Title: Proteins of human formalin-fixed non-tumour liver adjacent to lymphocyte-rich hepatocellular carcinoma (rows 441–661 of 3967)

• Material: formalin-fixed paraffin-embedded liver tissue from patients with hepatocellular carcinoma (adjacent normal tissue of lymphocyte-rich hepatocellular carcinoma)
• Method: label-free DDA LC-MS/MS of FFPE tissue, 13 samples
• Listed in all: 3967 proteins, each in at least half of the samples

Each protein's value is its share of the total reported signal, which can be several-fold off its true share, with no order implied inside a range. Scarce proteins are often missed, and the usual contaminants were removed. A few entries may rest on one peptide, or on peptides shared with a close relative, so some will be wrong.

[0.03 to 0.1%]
• AADAC – Arylacetamide deacetylase
• ABCD3 – ATP-binding cassette sub-family D member 3
• ACTR3 – Actin-related protein 3
• ARHGDIA – Rho GDP-dissociation inhibitor 1
• ASAH1 – Acid ceramidase
• ASPDH – Aspartate dehydrogenase domain-containing protein
• CCT2 – T-complex protein 1 subunit beta
• CTSB – Cathepsin B
• CYC1 – Cytochrome c1, heme protein, mitochondrial
• DHRS4 – Dehydrogenase/reductase SDR family member 4
• DPYSL2 – Dihydropyrimidinase-related protein 2
• EIF5A – Eukaryotic translation initiation factor 5A-1
• ESD – S-formylglutathione hydrolase
• GYS2 – Glycogen [starch] synthase, liver
• H3-3A – Histone H3.3
• HAGH – Hydroxyacylglutathione hydrolase, mitochondrial
• HDLBP – Vigilin
• HPX – Hemopexin
• HSD11B1 – 11-beta-hydroxysteroid dehydrogenase 1
• IGHA1 – Immunoglobulin heavy constant alpha 1
• IVD – Isovaleryl-CoA dehydrogenase, mitochondrial
• MCCC2 – Methylcrotonoyl-CoA carboxylase beta chain, mitochondrial
• NDUFS1 – NADH-ubiquinone oxidoreductase 75 kDa subunit, mitochondrial
• PCCB – Propionyl-CoA carboxylase beta chain, mitochondrial
• PCYOX1 – Prenylcysteine oxidase 1
• PDIA6 – Protein disulfide-isomerase A6
• PGAM1 – Phosphoglycerate mutase 1
• PGM2 – Phosphopentomutase
• PSMA3 – Proteasome subunit alpha type-3
• PSMA5 – Proteasome subunit alpha type-5
• PSMA6 – Proteasome subunit alpha type-6
• PSMB1 – Proteasome subunit beta type-1
• PSMB3 – Proteasome subunit beta type-3
• PSMB8 – Proteasome subunit beta type-8
• RAB8A – Ras-related protein Rab-8A
• RPL10A – Large ribosomal subunit protein uL1
• RPL26 – Large ribosomal subunit protein uL24
• SERPINA3 – Alpha-1-antichymotrypsin
• SFPQ – Splicing factor, proline- and glutamine-rich
• TRAP1 – Heat shock protein 75 kDa, mitochondrial
• TXNDC5 – Thioredoxin domain-containing protein 5
• VARS1 – Valine--tRNA ligase
• VCL – Vinculin
• XDH – Xanthine dehydrogenase/oxidase

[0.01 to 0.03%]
• ABCB1 – ATP-dependent translocase ABCB1
• ACAT2 – Acetyl-CoA acetyltransferase, cytosolic
• ACSM3 – Acyl-coenzyme A synthetase ACSM3, mitochondrial
• ACTR2 – Actin-related protein 2
• ADK – Adenosine kinase
• AGMAT – Guanidino acid hydrolase, mitochondrial
• AHNAK – Neuroblast differentiation-associated protein AHNAK
• AK2 – Adenylate kinase 2, mitochondrial
• AK3 – GTP:AMP phosphotransferase AK3, mitochondrial
• AKR1C2 – Aldo-keto reductase family 1 member C2
• AKR1D1 – Aldo-keto reductase family 1 member D1
• AKR7A2 – Aflatoxin B1 aldehyde reductase member 2
• AMACR – Alpha-methylacyl-CoA racemase
• AMDHD1 – Probable imidazolonepropionase
• ANXA7 – Annexin A7
• APOB – Apolipoprotein B-100
• ARF6 – ADP-ribosylation factor 6
• ARPC2 – Actin-related protein 2/3 complex subunit 2
• ATIC – Bifunctional purine biosynthesis protein ATIC
• ATP1A1 – Sodium/potassium-transporting ATPase subunit alpha-1
• ATP2A2 – Sarcoplasmic/endoplasmic reticulum calcium ATPase 2
• ATP5ME – ATP synthase F(0) complex subunit e, mitochondrial
• ATP5MG – ATP synthase F(0) complex subunit g, mitochondrial
• CALR – Calreticulin
• CANX – Calnexin
• CARHSP1 – Calcium-regulated heat-stable protein 1
• CCT6A – T-complex protein 1 subunit zeta
• CHDH – Choline dehydrogenase, mitochondrial
• CLU – Clusterin
• CLYBL – Citramalyl-CoA lyase, mitochondrial
• CMAS – N-acylneuraminate cytidylyltransferase
• COL14A1 – Collagen alpha-1(XIV) chain
• COL18A1 – Collagen alpha-1(XVIII) chain
• COPA – Coatomer subunit alpha
• CPT1A – Carnitine O-palmitoyltransferase 1, liver isoform
• CPT2 – Carnitine O-palmitoyltransferase 2, mitochondrial
• CRAT – Carnitine O-acetyltransferase
• CSTB – Cystatin-B
• CTSZ – Cathepsin Z
• CYB5R1 – NADH-cytochrome b5 reductase 1
• CYP8B1 – 7-alpha-hydroxycholest-4-en-3-one 12-alpha-hydroxylase
• DAO – D-amino-acid oxidase
• DARS1 – Aspartate--tRNA ligase, cytoplasmic
• DDB1 – DNA damage-binding protein 1
• DDX3X – ATP-dependent RNA helicase DDX3X
• DYNC1H1 – Cytoplasmic dynein 1 heavy chain 1
• ECI2 – Enoyl-CoA delta isomerase 2
• EEF1D – Elongation factor 1-delta
• EHD3 – EH domain-containing protein 3
• EIF4A2 – Eukaryotic initiation factor 4A-II
• ELAVL1 – ELAV-like protein 1
• EMILIN1 – EMILIN-1
• EML4 – Echinoderm microtubule-associated protein-like 4
• ENTPD5 – Nucleoside diphosphate phosphatase ENTPD5
• ERP29 – Endoplasmic reticulum resident protein 29
• ETFDH – Electron transfer flavoprotein-ubiquinone oxidoreductase, mitochondrial
• FAHD2A – Oxaloacetate tautomerase FAHD2A, mitochondrial
• FAU – Ubiquitin-like FUBI-ribosomal protein eS30 fusion protein
• FBN1 – Fibrillin-1
• FDXR – NADPH:adrenodoxin oxidoreductase, mitochondrial
• FGA – Fibrinogen alpha chain
• FKBP3 – Peptidyl-prolyl cis-trans isomerase FKBP3
• FMO4 – Dimethylaniline monooxygenase [N-oxide-forming] 4
• FUS – RNA-binding protein FUS
• GAA – Lysosomal alpha-glucosidase
• GALE – UDP-glucose 4-epimerase
• GCN1 – Stalled ribosome sensor GCN1
• GDA – Guanine deaminase
• GGT5 – Glutathione hydrolase 5 proenzyme
• GIMAP5 – GTPase IMAP family member 5
• GLB1 – Beta-galactosidase
• GLO1 – Lactoylglutathione lyase
• GPX1 – Glutathione peroxidase 1
• GSTP1 – Glutathione S-transferase P
• GUSB – Beta-glucuronidase
• H2AZ1 – Histone H2A.Z
• HAL – Histidine ammonia-lyase
• HAO2 – 2-Hydroxyacid oxidase 2
• HBG1 – Hemoglobin subunit gamma-1
• HDHD3 – Haloacid dehalogenase-like hydrolase domain-containing protein 3
• HIBCH – 3-hydroxyisobutyryl-CoA hydrolase, mitochondrial
• HLA-DRA – HLA class II histocompatibility antigen, DR alpha chain
• HMGCL – Hydroxymethylglutaryl-CoA lyase, mitochondrial
• HNMT – Histamine N-methyltransferase
• HNRNPA1 – Heterogeneous nuclear ribonucleoprotein A1
• HNRNPDL – Heterogeneous nuclear ribonucleoprotein D-like
• HNRNPH1 – Heterogeneous nuclear ribonucleoprotein H
• HP1BP3 – Heterochromatin protein 1-binding protein 3
• HSD17B8 – (3R)-3-hydroxyacyl-CoA dehydrogenase
• IARS2 – Isoleucine--tRNA ligase, mitochondrial
• IGHM – Immunoglobulin heavy constant mu
• ILF2 – Interleukin enhancer-binding factor 2
• ILF3 – Interleukin enhancer-binding factor 3
• IQGAP1 – Ras GTPase-activating-like protein IQGAP1
• ITIH1 – Inter-alpha-trypsin inhibitor heavy chain H1
• KHSRP – Far upstream element-binding protein 2
• LMAN2 – Vesicular integral-membrane protein VIP36
• LRPPRC – Leucine-rich PPR motif-containing protein, mitochondrial
• LSS – Lanosterol synthase
• LTF – Lactotransferrin
• MACROH2A1 – Core histone macro-H2A.1
• MACROH2A2 – Core histone macro-H2A.2
• MLYCD – Malonyl-CoA decarboxylase, mitochondrial
• MPO – Myeloperoxidase
• MYL12B – Myosin regulatory light chain 12B
• NAGK – N-acetyl-D-glucosamine kinase
• NAMPT – Nicotinamide phosphoribosyltransferase
• NBN – Nibrin
• NDUFA9 – NADH dehydrogenase [ubiquinone] 1 alpha subcomplex subunit 9, mitochondrial
• NDUFS2 – NADH dehydrogenase [ubiquinone] iron-sulfur protein 2, mitochondrial
• NDUFV1 – NADH dehydrogenase [ubiquinone] flavoprotein 1, mitochondrial
• NID2 – Nidogen-2
• NIT1 – Deaminated glutathione amidase
• NPEPPS – Puromycin-sensitive aminopeptidase
• OGDH – 2-oxoglutarate dehydrogenase complex component E1
• PA2G4 – Proliferation-associated protein 2G4
• PAICS – Bifunctional phosphoribosylaminoimidazole carboxylase/phosphoribosylaminoimidazole succinocarboxamide synthetase
• PARK7 – Parkinson disease protein 7
• PCBP1 – Poly(rC)-binding protein 1
• PCYT2 – Ethanolamine-phosphate cytidylyltransferase
• PDHA1 – Pyruvate dehydrogenase E1 component subunit alpha, somatic form, mitochondrial
• PECR – Peroxisomal trans-2-enoyl-CoA reductase
• PGLS – 6-phosphogluconolactonase
• PMVK – Phosphomevalonate kinase
• POTEKP – Putative beta-actin-like protein 3
• PPP2R1A – Serine/threonine-protein phosphatase 2A 65 kDa regulatory subunit A alpha isoform
• PRKDC – DNA-dependent protein kinase catalytic subunit
• PRPS2 – Ribose-phosphate pyrophosphokinase 2
• PSMC2 – 26S proteasome regulatory subunit 7
• PYGB – Glycogen phosphorylase, brain form
• QARS1 – Glutamine--tRNA ligase
• QPRT – Nicotinate-nucleotide pyrophosphorylase [carboxylating]
• RAB11B – Ras-related protein Rab-11B
• RAB18 – Ras-related protein Rab-18
• RAB2A – Ras-related protein Rab-2A
• RAC2 – Ras-related C3 botulinum toxin substrate 2
• RAN – GTP-binding nuclear protein Ran
• RARS1 – Arginine--tRNA ligase, cytoplasmic
• RGN – Regucalcin
• RNPEP – Aminopeptidase B
• RPL10 – Large ribosomal subunit protein uL16
• RPL11 – Large ribosomal subunit protein uL5
• RPL15 – Large ribosomal subunit protein eL15
• RPL23 – Large ribosomal subunit protein uL14
• RPL38 – Large ribosomal subunit protein eL38
• RPS20 – Small ribosomal subunit protein uS10
• RPS27L – Ribosomal protein eS27-like
• RPS28 – Small ribosomal subunit protein eS28
• RPS3A – Small ribosomal subunit protein eS1
• RPS6 – Small ribosomal subunit protein eS6
• RTCB – RNA-splicing ligase RtcB homolog
• SAMHD1 – Deoxynucleoside triphosphate triphosphohydrolase SAMHD1
• SCARB2 – Lysosome membrane protein 2
• SEC31A – Protein transport protein Sec31A
• SLC25A1 – Tricarboxylate transport protein, mitochondrial
• SLC25A10 – Mitochondrial dicarboxylate carrier
• SLC25A11 – Mitochondrial 2-oxoglutarate/malate carrier protein
• SLC27A2 – Long-chain fatty acid transport protein 2
• SQOR – Sulfide:quinone oxidoreductase, mitochondrial
• SRSF1 – Serine/arginine-rich splicing factor 1
• ST13 – Hsc70-interacting protein
• STAT1 – Signal transducer and activator of transcription 1-alpha/beta
• STBD1 – Starch-binding domain-containing protein 1
• SYNCRIP – Heterogeneous nuclear ribonucleoprotein Q
• TAGLN2 – Transgelin-2
• TBCA – Tubulin-specific chaperone A
• TGFBI – Transforming growth factor-beta-induced protein ig-h3
• TMEM205 – Transmembrane protein 205
• TNXB – Tenascin-X
• TPMT – Thiopurine S-methyltransferase
• TXNDC17 – Thioredoxin domain-containing protein 17
• UBE2N – Ubiquitin-conjugating enzyme E2 N
• UGT1A4 – UDP-glucuronosyltransferase 1A4
• VDAC1 – Non-selective voltage-gated ion channel VDAC1
• WDR1 – WD repeat-containing protein 1
• XRCC6 – X-ray repair cross-complementing protein 6
• YWHAE – 14-3-3 protein epsilon